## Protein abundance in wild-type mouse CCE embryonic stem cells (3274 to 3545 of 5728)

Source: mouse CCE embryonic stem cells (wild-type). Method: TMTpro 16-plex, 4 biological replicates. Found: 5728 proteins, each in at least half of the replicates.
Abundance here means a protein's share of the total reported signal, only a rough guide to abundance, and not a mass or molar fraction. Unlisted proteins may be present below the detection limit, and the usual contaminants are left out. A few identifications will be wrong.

Symbol	Protein	Abundance (ppm)
Slx9	Ribosome biogenesis protein SLX9 homolog	16
Tmx3	Protein disulfide-isomerase TMX3	16
Dlgap4	Disks large-associated protein 4	16
Vps51	Vacuolar protein sorting-associated protein 51 homolog	16
Cd81	CD81 antigen	16
Yipf5	Protein YIPF5	16
Atp6v1g1	V-type proton ATPase subunit G 1	16
Wasl	Actin nucleation-promoting factor WASL	16
Cks1b	Cyclin-dependent kinases regulatory subunit 1	16
Ncapg2	Condensin-2 complex subunit G2	16
Zscan10	Zinc finger and SCAN domain-containing protein 10	16
Tbp	TATA-box-binding protein	16
Arhgap32	Rho GTPase-activating protein 32	16
Nrf1	Nuclear respiratory factor 1	16
Pi4k2a	Phosphatidylinositol 4-kinase type 2-alpha	16
Tmem201	Transmembrane protein 201	16
Pnkp	Bifunctional polynucleotide phosphatase/kinase	16
Cog5	Conserved oligomeric Golgi complex subunit 5	16
Fastkd2	FAST kinase domain-containing protein 2, mitochondrial	16
Slain1	SLAIN motif-containing protein 1	16
Tma7	Translation machinery-associated protein 7	16
Pus10	tRNA pseudouridine synthase Pus10	16
Srp19	Signal recognition particle 19 kDa protein	16
Mrpl38	Large ribosomal subunit protein mL38	16
Rbm5	RNA-binding protein 5	16
Senp1	Sentrin-specific protease 1	16
Qtrt2	Queuine tRNA-ribosyltransferase accessory subunit 2	16
S100a11	Protein S100-A11	16
Gclc	Glutamate--cysteine ligase catalytic subunit	16
Tmem87a	Transmembrane protein 87A	16
Cic	Protein capicua homolog	16
Bub1	Mitotic checkpoint serine/threonine-protein kinase BUB1	16
Stxbp3	Syntaxin-binding protein 3	16
Shq1	Protein SHQ1 homolog	16
Piezo1	Piezo-type mechanosensitive ion channel component 1	16
Ptgr2	Prostaglandin reductase 2	16
Appl1	DCC-interacting protein 13-alpha	16
Ppan	Suppressor of SWI4 1 homolog	16
Sdf2l1	Stromal cell-derived factor 2-like protein 1	16
Spast	Spastin	16
Ak1	Adenylate kinase isoenzyme 1	16
Cox18	Cytochrome c oxidase assembly protein COX18, mitochondrial	16
Mrpl19	Large ribosomal subunit protein bL19m	16
Tp53rkb	EKC/KEOPS complex subunit Tp53rkb	16
Tdrd3	Tudor domain-containing protein 3	16
Hip1	Huntingtin-interacting protein 1	16
Gosr1	Golgi SNAP receptor complex member 1	16
Tigar	Fructose-2,6-bisphosphatase TIGAR	16
Arfgef1	Brefeldin A-inhibited guanine nucleotide-exchange protein 1	16
Dph6	Diphthine--ammonia ligase	16
Mff	Mitochondrial fission factor	16
Wdr74	WD repeat-containing protein 74	16
Ovca2	Esterase OVCA2	16
Golga2	Golgin subfamily A member 2	16
Dnajc10	DnaJ homolog subfamily C member 10	16
Timm13	Mitochondrial import inner membrane translocase subunit Tim13	16
Gls	Glutaminase kidney isoform, mitochondrial	16
Ppp1r18	Phostensin	16
Pelo	Protein pelota homolog	16
Nemp1	Nuclear envelope integral membrane protein 1	16
Macroh2a1	Core histone macro-H2A.1	16
Sbf1	Myotubularin-related protein 5	16
Rbm33	RNA-binding protein 33	16
Slc35f2	Solute carrier family 35 member F2	16
Wdr26	WD repeat-containing protein 26	16
Nos3	Nitric oxide synthase 3	16
Mien1	Migration and invasion enhancer 1	16
Myo9b	Unconventional myosin-IXb	16
Scarb2	Lysosome membrane protein 2	16
Hmgcr	3-hydroxy-3-methylglutaryl-coenzyme A reductase	16
Ndufb8	NADH dehydrogenase [ubiquinone] 1 beta subcomplex subunit 8, mitochondrial	16
Bcl7c	B-cell CLL/lymphoma 7 protein family member C	16
Ldb1	LIM domain-binding protein 1	15
Pttg1	Securin	15
Coro7	Coronin-7	15
Tbx3	T-box transcription factor TBX3	15
Snap29	Synaptosomal-associated protein 29	15
Ambra1	Activating molecule in BECN1-regulated autophagy protein 1	15
Adat2	tRNA-specific adenosine deaminase 2	15
Nol8	Nucleolar protein 8	15
Cdipt	CDP-diacylglycerol--inositol 3-phosphatidyltransferase	15
Scaf4	SR-related and CTD-associated factor 4	15
Ints9	Integrator complex subunit 9	15
Znf330	Zinc finger protein 330	15
Smg6	Telomerase-binding protein EST1A	15
Ldlr	Low-density lipoprotein receptor	15
Mepce	7SK snRNA methylphosphate capping enzyme	15
Setd1a	Histone-lysine N-methyltransferase SETD1A	15
Stat1	Signal transducer and activator of transcription 1	15
Lama5	Laminin subunit alpha-5	15
Gins4	DNA replication complex GINS protein SLD5	15
Srek1	Splicing regulatory glutamine/lysine-rich protein 1	15
Bclaf3	BCLAF1 and THRAP3 family member 3	15
Slc38a4	Sodium-coupled neutral amino acid transporter 4	15
Slc6a6	Sodium- and chloride-dependent taurine transporter	15
Cep170b	Centrosomal protein of 170 kDa protein B	15
Pdxp	Chronophin	15
Zfand6	AN1-type zinc finger protein 6	15
Rbl1	Retinoblastoma-like protein 1	15
Pip4k2a	Phosphatidylinositol 5-phosphate 4-kinase type-2 alpha	15
Smg1	Serine/threonine-protein kinase SMG1	15
Asrgl1	Isoaspartyl peptidase/L-asparaginase	15
Plekhf1	Pleckstrin homology domain-containing family F member 1	15
Arhgef18	Rho guanine nucleotide exchange factor 18	15
Ptprf	Receptor-type tyrosine-protein phosphatase F	15
Tmem41b	Transmembrane protein 41B	15
Vps11	Vacuolar protein sorting-associated protein 11 homolog	15
Rab24	Ras-related protein Rab-24	15
Ccdc93	Coiled-coil domain-containing protein 93	15
Rps6kb1	Ribosomal protein S6 kinase beta-1	15
Ubr1	E3 ubiquitin-protein ligase UBR1	15
Shprh	E3 ubiquitin-protein ligase SHPRH	15
Igf2bp2	Insulin-like growth factor 2 mRNA-binding protein 2	15
Crabp1	Cellular retinoic acid-binding protein 1	15
Tgs1	Trimethylguanosine synthase	15
Znf568	Zinc finger protein 568	15
Smg5	Nonsense-mediated mRNA decay factor SMG5	15
Slc4a7	Sodium bicarbonate cotransporter 3	15
Golm2	Protein GOLM2	15
Spice1	Spindle and centriole-associated protein 1	15
Fn3krp	Ketosamine-3-kinase	15
Ap1m1	AP-1 complex subunit mu-1	15
Aatf	Protein AATF	15
Irf2bp1	Interferon regulatory factor 2-binding protein 1	15
Man2a1	Alpha-mannosidase 2	15
Ddx10	Probable ATP-dependent RNA helicase DDX10	15
Gmppa	Mannose-1-phosphate guanylyltransferase regulatory subunit alpha	15
Fbxl19	F-box/LRR-repeat protein 19	15
Limd2	LIM domain-containing protein 2	15
Pdpk1	3-phosphoinositide-dependent protein kinase 1	15
Zfp28	Zinc finger protein 28	15
Pank3	Pantothenate kinase 3	15
Ndufb9	NADH dehydrogenase [ubiquinone] 1 beta subcomplex subunit 9	15
Gga3	ADP-ribosylation factor-binding protein GGA3	15
Slc39a7	Zinc transporter SLC39A7	15
Polr3c	DNA-directed RNA polymerase III subunit RPC3	15
Sesn2	Sestrin-2	15
Bcl7b	B-cell CLL/lymphoma 7 protein family member B	15
Ppt1	Palmitoyl-protein thioesterase 1	15
Tut4	Terminal uridylyltransferase 4	15
Kat6a	Histone acetyltransferase KAT6A	15
Med4	Mediator of RNA polymerase II transcription subunit 4	15
Sall1	Sal-like protein 1	15
Inpp5d	Phosphatidylinositol 3,4,5-trisphosphate 5-phosphatase 1	15
Tmem209	Transmembrane protein 209	15
Med16	Mediator of RNA polymerase II transcription subunit 16	15
Lamc2	Laminin subunit gamma-2	15
Ell	RNA polymerase II elongation factor ELL	15
Nsun5	28S rRNA (cytosine-C(5))-methyltransferase	15
Mib2	E3 ubiquitin-protein ligase MIB2	14
Rbm4b	RNA-binding protein 4B	14
Ndufa11	NADH dehydrogenase [ubiquinone] 1 alpha subcomplex subunit 11	14
Jade1	Protein Jade-1	14
Spcs1	Signal peptidase complex subunit 1	14
Neurl4	Neuralized-like protein 4	14
Ggct	Gamma-glutamylcyclotransferase	14
Tsc2	Tuberin	14
Siae	Sialate O-acetylesterase	14
Dyrk1a	Dual specificity tyrosine-phosphorylation-regulated kinase 1A	14
Blm	RecQ-like DNA helicase BLM	14
Plcd3	1-phosphatidylinositol 4,5-bisphosphate phosphodiesterase delta-3	14
Pccb	Propionyl-CoA carboxylase beta chain, mitochondrial	14
Apool	MICOS complex subunit Mic27	14
Tfb1m	Dimethyladenosine transferase 1, mitochondrial	14
Mrps17	Small ribosomal subunit protein uS17m	14
Tmem131	Transmembrane protein 131	14
Manba	Beta-mannosidase	14
Acad8	Isobutyryl-CoA dehydrogenase, mitochondrial	14
Prpf38a	Pre-mRNA-splicing factor 38A	14
Rbm28	RNA-binding protein 28	14
Pkn1	Serine/threonine-protein kinase N1	14
Gk	Glycerol kinase	14
Nanp	N-acylneuraminate-9-phosphatase	14
Ncbp3	Nuclear cap-binding protein subunit 3	14
Gga1	ADP-ribosylation factor-binding protein GGA1	14
Irf3	Interferon regulatory factor 3	14
Galnt1	Polypeptide N-acetylgalactosaminyltransferase 1	14
Slc43a2	Large neutral amino acids transporter small subunit 4	14
Cisd3	CDGSH iron-sulfur domain-containing protein 3, mitochondrial	14
Sgk1	Serine/threonine-protein kinase Sgk1	14
Lims2	LIM and senescent cell antigen-like-containing domain protein 2	14
Metap2	Methionine aminopeptidase 2	14
Slc30a1	Proton-coupled zinc antiporter SLC30A1	14
Rmnd5a	E3 ubiquitin-protein ligase RMND5A	14
Myo10	Unconventional myosin-X	14
Atp5pf	ATP synthase peripheral stalk subunit F6, mitochondrial	14
Ap1s1	AP-1 complex subunit sigma-1A	14
Dapk3	Death-associated protein kinase 3	14
Dpp9	Dipeptidyl peptidase 9	14
Lamtor1	Ragulator complex protein LAMTOR1	14
Slain2	SLAIN motif-containing protein 2	14
Hscb	Iron-sulfur cluster co-chaperone protein HscB	14
Ntpcr	Cancer-related nucleoside-triphosphatase homolog	14
Ngdn	Neuroguidin	14
Rnf138	E3 ubiquitin-protein ligase RNF138	14
Vcpip1	Deubiquitinating protein VCPIP1	14
Ptpn1	Tyrosine-protein phosphatase non-receptor type 1	14
Amotl2	Angiomotin-like protein 2	14
Chtf18	Chromosome transmission fidelity protein 18 homolog	14
Gcat	2-amino-3-ketobutyrate coenzyme A ligase, mitochondrial	14
Mrpl57	Large ribosomal subunit protein mL63	14
Herc2	E3 ubiquitin-protein ligase HERC2	14
Heatr5b	HEAT repeat-containing protein 5B	14
Rbm4	RNA-binding protein 4	14
Folr1	Folate receptor alpha	14
Qsox2	Sulfhydryl oxidase 2	14
Hpcal1	Hippocalcin-like protein 1	14
Lrrfip2	Leucine-rich repeat flightless-interacting protein 2	14
Mrpl22	Large ribosomal subunit protein uL22m	14
Madd	MAP kinase-activating death domain protein	14
Pgm2l1	Glucose 1,6-bisphosphate synthase	14
Ccdc88a	Girdin	14
Smc5	Structural maintenance of chromosomes protein 5	14
Zfp62	Zinc finger protein 62	14
Dlg3	Disks large homolog 3	14
H6pd	GDH/6PGL endoplasmic bifunctional protein	14
Strn4	Striatin-4	14
Utp25	U3 small nucleolar RNA-associated protein 25 homolog	14
Scrn2	Secernin-2	14
Cast	Calpastatin	14
Nek4	Serine/threonine-protein kinase Nek4	14
Hacd3	Very-long-chain (3R)-3-hydroxyacyl-CoA dehydratase 3	14
Odf2	Outer dense fiber protein 2	14
Ap3s1	AP-3 complex subunit sigma-1	14
Kri1	Protein KRI1 homolog	14
Med6	Mediator of RNA polymerase II transcription subunit 6	14
Purb	Transcriptional regulator protein Pur-beta	14
Thada	tRNA (32-2'-O)-methyltransferase regulator THADA	14
Stx4	Syntaxin-4	14
Tor1aip2	Torsin-1A-interacting protein 2	14
Golph3	Golgi phosphoprotein 3	14
Bcar3	Breast cancer anti-estrogen resistance protein 3 homolog	14
Epn2	Epsin-2	14
Oxnad1	Oxidoreductase NAD-binding domain-containing protein 1	14
Tex30	Testis-expressed protein 30	14
Bcl2l13	Bcl-2-like protein 13	13
Mrpl13	Large ribosomal subunit protein uL13m	13
Rab11fip1	Rab11 family-interacting protein 1	13
Gins3	DNA replication complex GINS protein PSF3	13
Ciao3	Cytosolic iron-sulfur assembly component 3	13
Cdkal1	Threonylcarbamoyladenosine tRNA methylthiotransferase	13
Rdh11	Retinol dehydrogenase 11	13
Itsn2	Intersectin-2	13
Mras	Ras-related protein M-Ras	13
Znf106	Zinc finger protein 106	13
Prpf38b	Pre-mRNA-splicing factor 38B	13
Odf2l	Protein BCAP	13
Agrn	Agrin	13
Pum3	Pumilio homolog 3	13
Stk38	Serine/threonine-protein kinase 38	13
Otud6b	Deubiquitinase OTUD6B	13
Mtrf1	Peptide chain release factor 1, mitochondrial	13
Nat9	Alpha/beta-tubulin-N-acetyltransferase 9	13
Enox1	Ecto-NOX disulfide-thiol exchanger 1	13
Zng1	Zinc-regulated GTPase metalloprotein activator 1	13
Ncam1	Neural cell adhesion molecule 1	13
C2cd5	C2 domain-containing protein 5	13
Vps16	Vacuolar protein sorting-associated protein 16 homolog	13
Ctsf	Cathepsin F	13
Mcu	Calcium uniporter protein, mitochondrial	13
Atl2	Atlastin-2	13
Mycbp2	E3 ubiquitin-protein ligase MYCBP2	13
Nop53	Ribosome biogenesis protein NOP53	13
Rlig1	RNA ligase 1	13
Dhrs7	Dehydrogenase/reductase SDR family member 7	13
Mt1	Metallothionein-1	13
Ppil3	Peptidyl-prolyl cis-trans isomerase-like 3	13
Cdc37l1	Hsp90 co-chaperone Cdc37-like 1	13
Foxo1	Forkhead box protein O1	13
Bcas2	Pre-mRNA-splicing factor SPF27	13
Alg2	Alpha-1,3/1,6-mannosyltransferase ALG2	13
Trpc4ap	Short transient receptor potential channel 4-associated protein	13